Title: Slc6a5, Sodium- and chloride-dependent glycine transporter 2 in Rattus norvegicus

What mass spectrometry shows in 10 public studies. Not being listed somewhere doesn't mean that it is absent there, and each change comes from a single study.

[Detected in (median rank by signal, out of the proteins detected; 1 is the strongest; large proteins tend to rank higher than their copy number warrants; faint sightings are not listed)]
* spinal cord  #540 of 5500 (4 studies, 360 to 1000)
* spinal dorsal horn  #390 of 1700 (1 study)
* cerebellar white matter  #1700 of 4900 (1 study)
* cerebellum molecular layer  #2200 of 5100 (1 study)
* brain  #2100 of 3900 (3 studies, 920 to 2700)
* trigeminal ganglion  #3300 of 4800 (1 study)